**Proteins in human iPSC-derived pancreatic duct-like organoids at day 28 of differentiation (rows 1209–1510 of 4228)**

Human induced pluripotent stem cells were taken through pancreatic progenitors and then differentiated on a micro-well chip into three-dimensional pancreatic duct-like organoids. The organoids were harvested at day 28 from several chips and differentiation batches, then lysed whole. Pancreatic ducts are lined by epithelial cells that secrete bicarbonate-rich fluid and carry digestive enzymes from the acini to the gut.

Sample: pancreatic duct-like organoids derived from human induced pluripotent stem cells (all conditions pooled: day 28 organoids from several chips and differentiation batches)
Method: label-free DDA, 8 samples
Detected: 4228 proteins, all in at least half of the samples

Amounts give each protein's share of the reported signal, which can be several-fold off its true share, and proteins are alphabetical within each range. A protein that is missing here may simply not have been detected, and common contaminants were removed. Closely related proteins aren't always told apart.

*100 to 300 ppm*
4-aminobutyrate aminotransferase, mitochondrial (ABAT) [P80404]
ATP-binding cassette sub-family D member 3 (ABCD3) [P28288]
Palmitoyl-protein thioesterase ABHD10, mitochondrial (ABHD10) [Q9NUJ1]
Medium-chain specific acyl-CoA dehydrogenase, mitochondrial (ACADM) [P11310]
Cytoplasmic aconitate hydratase (ACO1) [P21399]
Acyl-coenzyme A thioesterase 13 (ACOT13) [Q9NPJ3]
Acyl-coenzyme A thioesterase 9, mitochondrial (ACOT9) [Q9Y305]
Lysosomal acid phosphatase (ACP2) [P11117]
Gamma-adducin (ADD3) [Q9UEY8]
Adenosine kinase (ADK) [P55263]
ADP-dependent glucokinase (ADPGK) [Q9BRR6]
Aminoacyl tRNA synthase complex-interacting multifunctional protein 2 (AIMP2) [Q13155]
Aldehyde dehydrogenase family 16 member A1 (ALDH16A1) [Q8IZ83]
AP-3 complex subunit beta-1 (AP3B1) [O00203]
DCC-interacting protein 13-beta (APPL2) [Q8NEU8]
ADP-ribosylation factor 5 (ARF5) [P84085]
ADP-ribosylation factor-like protein 1 (ARL1) [P40616]
ADP-ribosylation factor-like protein 6-interacting protein 1 (ARL6IP1) [Q15041]
Damage-control phosphatase ARMT1 (ARMT1) [Q9H993]
Asparagine synthetase [glutamine-hydrolyzing] (ASNS) [P08243]
ATPase family AAA domain-containing protein 3A (ATAD3A) [Q9NVI7]
Atlastin-3 (ATL3) [Q6DD88]
Plasma membrane calcium-transporting ATPase 1 (ATP2B1) [P20020]
V-type proton ATPase subunit H (ATP6V1H) [Q9UI12]
Ataxin-10 (ATXN10) [Q9UBB4]
Large proline-rich protein BAG6 (BAG6) [P46379]
2-oxoisovalerate dehydrogenase subunit alpha, mitochondrial (BCKDHA) [P12694]
Biliverdin reductase A (BLVRA) [P53004]
Golgi-resident adenosine 3',5'-bisphosphate 3'-phosphatase (BPNT2) [Q9NX62]
Calcyclin-binding protein (CACYBP) [Q9HB71]
Histone-arginine methyltransferase CARM1 (CARM1) [Q86X55]
Peripheral plasma membrane protein CASK (CASK) [O14936]
Chromobox protein homolog 3 (CBX3) [Q13185]
CDGSH iron-sulfur domain-containing protein 1 (CISD1) [Q9NZ45]
CDGSH iron-sulfur domain-containing protein 2 (CISD2) [Q8N5K1]
CCR4-NOT transcription complex subunit 1 (CNOT1) [A5YKK6]
Coatomer subunit gamma-2 (COPG2) [Q9UBF2]
COP9 signalosome complex subunit 2 (COPS2) [P61201]
COP9 signalosome complex subunit 3 (COPS3) [Q9UNS2]
COP9 signalosome complex subunit 5 (COPS5) [Q92905]
COP9 signalosome complex subunit 6 (COPS6) [Q7L5N1]
Coatomer subunit zeta-1 (COPZ1) [P61923]
Coronin-7 (CORO7) [P57737]
Casein kinase II subunit beta (CSNK2B) [P67870]
Cystatin-SN (CST1) [P01037]
C-terminal-binding protein 1 (CTBP1) [Q13363]
Di-N-acetylchitobiase (CTBS) [Q01459]
Cullin-3 (CUL3) [Q13618]
Cullin-5 (CUL5) [Q93034]
CYFIP-related Rac1 interactor B (CYRIB) [Q9NUQ9]
CXXC motif containing zinc binding protein (CZIB) [Q9NWV4]
DDB1- and CUL4-associated factor 8 (DCAF8) [Q5TAQ9]
dCTP pyrophosphatase 1 (DCTPP1) [Q9H773]
N(G),N(G)-dimethylarginine dimethylaminohydrolase 1 (DDAH1) [O94760]
Protein DDI1 homolog 2 (DDI2) [Q5TDH0]
DDRGK domain-containing protein 1 (DDRGK1) [Q96HY6]
ATP-dependent RNA helicase DDX39A (DDX39A) [O00148]
Deoxyribose-phosphate aldolase (DERA) [Q9Y315]
Protein diaphanous homolog 1 (DIAPH1) [O60610]
DnaJ homolog subfamily C member 10 (DNAJC10) [Q8IXB1]
5-hydroxymethyl-dUMP N-hydrolase (DNPH1) [O43598]
Dolichol-phosphate mannosyltransferase subunit 1 (DPM1) [O60762]
Dipeptidyl peptidase 2 (DPP7) [Q9UHL4]
Desmocollin-2 (DSC2) [Q02487]
Dystonin (DST) [Q03001]
Endothelin-converting enzyme 1 (ECE1) [P42892]
Enhancer of mRNA-decapping protein 4 (EDC4) [Q6P2E9]
EGF-like repeat and discoidin I-like domain-containing protein 3 (EDIL3) [O43854]
Eukaryotic translation initiation factor 3 subunit D (EIF3D) [O15371]
Eukaryotic translation initiation factor 3 subunit G (EIF3G) [O75821]
Eukaryotic translation initiation factor 6 (EIF6) [P56537]
ELMO domain-containing protein 2 (ELMOD2) [Q8IZ81]
Bifunctional epoxide hydrolase 2 (EPHX2) [P34913]
Endoplasmic reticulum metallopeptidase 1 (ERMP1) [Q7Z2K6]
Flap endonuclease 1 (FEN1) [P39748]
Mitochondrial fission 1 protein (FIS1) [Q9Y3D6]
Ferritin heavy chain (FTH1) [P02794]
Ras GTPase-activating protein-binding protein 2 (G3BP2) [Q9UN86]
Polypeptide N-acetylgalactosaminyltransferase 1 (GALNT1) [Q10472]
N-acetylgalactosaminyltransferase 7 (GALNT7) [Q86SF2]
Ganglioside GM2 activator (GM2A) [P17900]
Guanine nucleotide-binding protein G(s) subunit alpha isoforms XLas (GNAS) [Q5JWF2]
Guanine nucleotide-binding protein G(I)/G(S)/G(O) subunit gamma-12 (GNG12) [Q9UBI6]
Golgi membrane protein 1 (GOLM1) [Q8NBJ4]
G-rich sequence factor 1 (GRSF1) [Q12849]
GTP-binding protein 1 (GTPBP1) [O00178]
Histone H1.0 (H1-0) [P07305]
Histone acetyltransferase type B catalytic subunit (HAT1) [O14929]
Haloacid dehalogenase-like hydrolase domain-containing protein 3 (HDHD3) [Q9BSH5]
Heme-binding protein 1 (HEBP1) [Q9NRV9]
3-hydroxyisobutyrate dehydrogenase, mitochondrial (HIBADH) [P31937]
Isocitrate dehydrogenase [NAD] subunit alpha, mitochondrial (IDH3A) [P50213]
2-hydroxyacyl-CoA lyase 2 (ILVBL) [A1L0T0]
Integral membrane protein 2B (ITM2B) [Q9Y287]
Inosine triphosphate pyrophosphatase (ITPA) [Q9BY32]
Kinesin-like protein KIF13B (KIF13B) [Q9NQT8]
Kinesin light chain 1 (KLC1) [Q07866]
Glutathione S-transferase LANCL1 (LANCL1) [O43813]
Galectin-7 (LGALS7) [P47929]
Leucyl-cystinyl aminopeptidase (LNPEP) [Q9UIQ6]
Leucine-rich repeat-containing protein 47 (LRRC47) [Q8N1G4]
Acyl-protein thioesterase 1 (LYPLA1) [O75608]
Lysophospholipase-like protein 1 (LYPLAL1) [Q5VWZ2]
Melanoma-associated antigen D2 (MAGED2) [Q9UNF1]
Mitogen-activated protein kinase 14 (MAPK14) [Q16539]
Malignant T-cell-amplified sequence 1 (MCTS1) [Q9ULC4]
Microsomal glutathione S-transferase 1 (MGST1) [P10620]
MICOS complex subunit MIC10 (MICOS10) [Q5TGZ0]
Matrix metalloproteinase-14 (MMP14) [P50281]
Double-strand break repair protein MRE11 (MRE11) [P49959]
Large ribosomal subunit protein bL12m (MRPL12) [P52815]
Cytochrome c oxidase subunit 1 (MT-CO1) [P00395]
N-alpha-acetyltransferase 15, NatA auxiliary subunit (NAA15) [Q9BXJ9]
NADH dehydrogenase [ubiquinone] 1 alpha subcomplex subunit 5 (NDUFA5) [Q16718]
NADH dehydrogenase [ubiquinone] 1 beta subcomplex subunit 4 (NDUFB4) [O95168]
NADH dehydrogenase [ubiquinone] 1 beta subcomplex subunit 9 (NDUFB9) [Q9Y6M9]
NHL repeat-containing protein 2 (NHLRC2) [Q8NBF2]
Protein NipSnap homolog 2 (NIPSNAP2) [O75323]
NACHT, LRR and PYD domains-containing protein 2 (NLRP2) [Q9NX02]
Nuclear protein localization protein 4 homolog (NPLOC4) [Q8TAT6]
Neuroplastin (NPTN) [Q9Y639]
NAD(P)H dehydrogenase [quinone] 1 (NQO1) [P15559]
NSFL1 cofactor p47 (NSFL1C) [Q9UNZ2]
ADP-sugar pyrophosphatase (NUDT5) [Q9UKK9]
Nuclear pore complex protein Nup155 (NUP155) [O75694]
Nuclear pore complex protein Nup160 (NUP160) [Q12769]
Nucleoredoxin (NXN) [Q6DKJ4]
OCIA domain-containing protein 2 (OCIAD2) [Q56VL3]
Oxysterol-binding protein 1 (OSBP) [P22059]
Serine/threonine-protein kinase OSR1 (OXSR1) [O95747]
Prolyl 3-hydroxylase 1 (P3H1) [Q32P28]
Polyadenylate-binding protein-interacting protein 1 (PAIP1) [Q9H074]
Protein PBDC1 (PBDC1) [Q9BVG4]
Pterin-4-alpha-carbinolamine dehydratase (PCBD1) [P61457]
Propionyl-CoA carboxylase alpha chain, mitochondrial (PCCA) [P05165]
Programmed cell death protein 10 (PDCD10) [Q9BUL8]
Programmed cell death protein 4 (PDCD4) [Q53EL6]
Programmed cell death protein 5 (PDCD5) [O14737]
Prefoldin subunit 5 (PFDN5) [Q99471]
Glycerol-3-phosphate phosphatase (PGP) [A6NDG6]
Phosphatidylinositol 4-kinase alpha (PI4KA) [P42356]
GPI-anchor transamidase component PIGS (PIGS) [Q96S52]
Phosphatidylinositol 5-phosphate 4-kinase type-2 gamma (PIP4K2C) [Q8TBX8]
Phosphatidylinositol transfer protein alpha isoform (PITPNA) [Q00169]
1-phosphatidylinositol 4,5-bisphosphate phosphodiesterase beta-3 (PLCB3) [Q01970]
Procollagen-lysine,2-oxoglutarate 5-dioxygenase 2 (PLOD2) [O00469]
Multifunctional procollagen lysine hydroxylase and glycosyltransferase LH3 (PLOD3) [O60568]
Polyribonucleotide nucleotidyltransferase 1, mitochondrial (PNPT1) [Q8TCS8]
Protein O-glucosyltransferase 3 (POGLUT3) [Q7Z4H8]
DNA-directed RNA polymerase II subunit RPB2 (POLR2B) [P30876]
DNA-directed RNA polymerase II subunit RPB3 (POLR2C) [P19387]
Phosphopantothenate--cysteine ligase (PPCS) [Q9HAB8]
Protein phosphatase 1 regulatory subunit 12A (PPP1R12A) [O14974]
Protein phosphatase 3 catalytic subunit alpha (PPP3CA) [Q08209]
Serine/threonine-protein phosphatase 4 catalytic subunit (PPP4C) [P60510]
Serine/threonine-protein phosphatase 5 (PPP5C) [P53041]
U4/U6 small nuclear ribonucleoprotein Prp31 (PRPF31) [Q8WWY3]
Ribose-phosphate pyrophosphokinase 1 (PRPS1) [P60891]
26S proteasome non-ATPase regulatory subunit 4 (PSMD4) [P55036]
Phosphoserine phosphatase (PSPH) [P78330]
Pituitary tumor-transforming gene 1 protein-interacting protein (PTTG1IP) [P53801]
Peroxidasin homolog (PXDN) [Q92626]
Ras-related protein Rab-27B (RAB27B) [O00194]
DNA repair protein RAD50 (RAD50) [Q92878]
RNA-binding protein 4 (RBM4) [Q9BWF3]
Reticulocalbin-1 (RCN1) [Q15293]
RAB11-binding protein RELCH (RELCH) [Q9P260]
Replication factor C subunit 4 (RFC4) [P35249]
Transforming protein RhoA (RHOA) [P61586]
Replication protein A 32 kDa subunit (RPA2) [P15927]
Large ribosomal subunit protein eL14 (RPL14) [P50914]
Large ribosomal subunit protein eL19 (RPL19) [P84098]
Large ribosomal subunit protein eL21 (RPL21) [P46778]
Large ribosomal subunit protein eL24 (RPL24) [P83731]
Large ribosomal subunit protein uL15 (RPL27A) [P46776]
Large ribosomal subunit protein eL33 (RPL35A) [P18077]
Small ribosomal subunit protein uS12 (RPS23) [P62266]
Small ribosomal subunit protein eS25 (RPS25) [P62851]
Phosphatidylinositol-3-phosphatase SAC1 (SACM1L) [Q9NTJ5]
Histone deacetylase complex subunit SAP18 (SAP18) [O00422]
Specifically androgen-regulated gene protein (SARG) [Q9BW04]
Secretory carrier-associated membrane protein 2 (SCAMP2) [O15127]
Secretagogin (SCGN) [O76038]
Succinate dehydrogenase [ubiquinone] iron-sulfur subunit, mitochondrial (SDHB) [P21912]
Splicing factor 3B subunit 2 (SF3B2) [Q13435]
Splicing factor 3B subunit 4 (SF3B4) [Q15427]
Small glutamine-rich tetratricopeptide repeat-containing protein alpha (SGTA) [O43765]
Endophilin-A2 (SH3GL1) [Q99961]
Serine hydroxymethyltransferase, cytosolic (SHMT1) [P34896]
Shootin-1 (SHTN1) [A0MZ66]
Sialate O-acetylesterase (SIAE) [Q9HAT2]
Sigma non-opioid intracellular receptor 1 (SIGMAR1) [Q99720]
Paired amphipathic helix protein Sin3a (SIN3A) [Q96ST3]
Mitochondrial dicarboxylate carrier (SLC25A10) [Q9UBX3]
WD40 repeat-containing protein SMU1 (SMU1) [Q2TAY7]
U5 small nuclear ribonucleoprotein 40 kDa protein (SNRNP40) [Q96DI7]
U1 small nuclear ribonucleoprotein 70 kDa (SNRNP70) [P08621]
Sorting nexin-1 (SNX1) [Q13596]
Sorting nexin-5 (SNX5) [Q9Y5X3]
Kunitz-type protease inhibitor 1 (SPINT1) [O43278]
Serine palmitoyltransferase 1 (SPTLC1) [O15269]
Signal recognition particle subunit SRP54 (SRP54) [P61011]
Signal recognition particle subunit SRP68 (SRP68) [Q9UHB9]
Signal recognition particle 9 kDa protein (SRP9) [P49458]
Serine/arginine-rich splicing factor 2 (SRSF2) [Q01130]
Serine/arginine-rich splicing factor 6 (SRSF6) [Q13247]
Signal transducer and activator of transcription 3 (STAT3) [P40763]
Striatin (STRN) [O43815]
Syntaxin-7 (STX7) [O15400]
Activated RNA polymerase II transcriptional coactivator p15 (SUB1) [P53999]
Protein SGT1 homolog (SUGT1) [Q9Y2Z0]
SUN domain-containing protein 2 (SUN2) [Q9UH99]
Nesprin-2 (SYNE2) [Q8WXH0]
Mitochondrial import inner membrane translocase subunit Tim17-B (TIMM17B) [O60830]
Triokinase/FMN cyclase (TKFC) [Q3LXA3]
Transmembrane emp24 domain-containing protein 3 (TMED3) [Q9Y3Q3]
Voltage-gated monoatomic cation channel TMEM109 (TMEM109) [Q9BVC6]
Transmembrane protein 256 (TMEM256) [Q8N2U0]
Protein disulfide-isomerase TMX3 (TMX3) [Q96JJ7]
DNA topoisomerase 1 (TOP1) [P11387]
Torsin-1A-interacting protein 1 (TOR1AIP1) [Q5JTV8]
TP53-binding protein 1 (TP53BP1) [Q12888]
E3 ubiquitin/ISG15 ligase TRIM25 (TRIM25) [Q14258]
tRNA methyltransferase 10 homolog C (TRMT10C) [Q7L0Y3]
Elongation factor Ts, mitochondrial (TSFM) [P43897]
Translin-associated protein X (TSNAX) [Q99598]
Tetraspanin-3 (TSPAN3) [O60637]
Protein tweety homolog 3 (TTYH3) [Q9C0H2]
NEDD8-conjugating enzyme Ubc12 (UBE2M) [P61081]
Ubiquitin-like domain-containing CTD phosphatase 1 (UBLCP1) [Q8WVY7]
UDP-glucuronosyltransferase 2A3 (UGT2A3) [Q6UWM9]
Uridine 5'-monophosphate synthase (UMPS) [P11172]
Vesicle-associated membrane protein 8 (VAMP8) [Q9BV40]
Prefoldin subunit 3 (VBP1) [P61758]
Pre-mRNA-splicing regulator WTAP (WTAP) [Q15007]
Exportin-7 (XPO7) [Q9UIA9]

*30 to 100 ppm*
Alpha-2-macroglobulin-like protein 1 (A2ML1) [A8K2U0]
ATP-binding cassette sub-family E member 1 (ABCE1) [P61221]
Medium-chain acyl-CoA ligase ACSF2, mitochondrial (ACSF2) [Q96CM8]
Disintegrin and metalloproteinase domain-containing protein 10 (ADAM10) [O14672]
Alpha-adducin (ADD1) [P35611]
Aminoacyl tRNA synthase complex-interacting multifunctional protein 1 (AIMP1) [Q12904]
Fructose-bisphosphate aldolase C (ALDOC) [P09972]
Arsenite methyltransferase (AS3MT) [Q9HBK9]
Endoplasmic reticulum transmembrane helix translocase (ATP13A1) [Q9HD20]
Basal cell adhesion molecule (BCAM) [P50895]
Flavin reductase (NADPH) (BLVRB) [P30043]
Caspase-6 (CASP6) [P55212]
Cell division cycle and apoptosis regulator protein 1 (CCAR1) [Q8IX12]
Clathrin interactor 1 (CLINT1) [Q14677]
Cleavage and polyadenylation specificity factor subunit 6 (CPSF6) [Q16630]
Protein CREG1 (CREG1) [O75629]
Cytoplasmic FMR1-interacting protein 1 (CYFIP1) [Q7L576]
Protein DEK (DEK) [P35659]
DnaJ homolog subfamily C member 8 (DNAJC8) [O75937]
Enoyl-CoA delta isomerase 2 (ECI2) [O75521]
Epidermal growth factor receptor (EGFR) [P00533]
Leucine-rich repeat transmembrane protein FLRT3 (FLRT3) [Q9NZU0]
Polypeptide N-acetylgalactosaminyltransferase 3 (GALNT3) [Q14435]
Alpha-galactosidase A (GLA) [P06280]
GDP-mannose 4,6 dehydratase (GMDS) [O60547]
Glia maturation factor beta (GMFB) [P60983]
Guanine nucleotide-binding protein G(i) subunit alpha-3 (GNAI3) [P08754]
Golgi reassembly-stacking protein 2 (GORASP2) [Q9H8Y8]
Phospholipid hydroperoxide glutathione peroxidase GPX4 (GPX4) [P36969]
Host cell factor 1 (HCFC1) [P51610]
Huntingtin-interacting protein 1-related protein (HIP1R) [O75146]
15-hydroxyprostaglandin dehydrogenase [NAD(+)] (HPGD) [P15428]
Hypoxanthine-guanine phosphoribosyltransferase (HPRT1) [P00492]
Alpha-L-iduronidase (IDUA) [P35475]
BTB/POZ domain-containing protein KCTD12 (KCTD12) [Q96CX2]
Importin subunit alpha-1 (KPNA2) [P52292]
NADP-dependent malic enzyme (ME1) [P48163]
Methylmalonyl-CoA mutase, mitochondrial (MMUT) [P22033]
NADH-ubiquinone oxidoreductase chain 5 (MT-ND5) [P03915]
NADH dehydrogenase [ubiquinone] 1 alpha subcomplex subunit 6 (NDUFA6) [P56556]
Cancer-related nucleoside-triphosphatase (NTPCR) [Q9BSD7]
Tudor-interacting repair regulator protein (NUDT16L1) [Q9BRJ7]
Nuclear pore complex protein Nup133 (NUP133) [Q8WUM0]
Ethanolamine-phosphate cytidylyltransferase (PCYT2) [Q99447]
Pyruvate dehydrogenase protein X component, mitochondrial (PDHX) [O00330]
Pyridoxal kinase (PDXK) [O00764]
Plexin-B2 (PLXNB2) [O15031]
cAMP-dependent protein kinase type I-alpha regulatory subunit (PRKAR1A) [P10644]
Ras-related protein Rab-18 (RAB18) [Q9NP72]
Rab GTPase-activating protein 1 (RABGAP1) [Q9Y3P9]
Histone-binding protein RBBP4 (RBBP4) [Q09028]
RNA-binding protein 12 (RBM12) [Q9NTZ6]
RNA-binding protein 3 (RBM3) [P98179]
Small COPII coat GTPase SAR1B (SAR1B) [Q9Y6B6]
Protein scribble homolog (SCRIB) [Q14160]
SEC23-interacting protein (SEC23IP) [Q9Y6Y8]
Serpin B9 (SERPINB9) [P50453]
Plasma protease C1 inhibitor (SERPING1) [P05155]
Superkiller complex protein 8 (SKIC8) [Q9GZS3]
Neutral amino acid transporter B(0) (SLC1A5) [Q15758]
Serine/arginine-rich splicing factor 10 (SRSF10) [O75494]
Inactive C-alpha-formylglycine-generating enzyme 2 (SUMF2) [Q8NBJ7]
Quinone oxidoreductase PIG3 (TP53I3) [Q53FA7]
Tumor protein D54 (TPD52L2) [O43399]
Ubiquitin-associated protein 2-like (UBAP2L) [Q14157]
Intermembrane lipid transfer protein VPS13C (VPS13C) [Q709C8]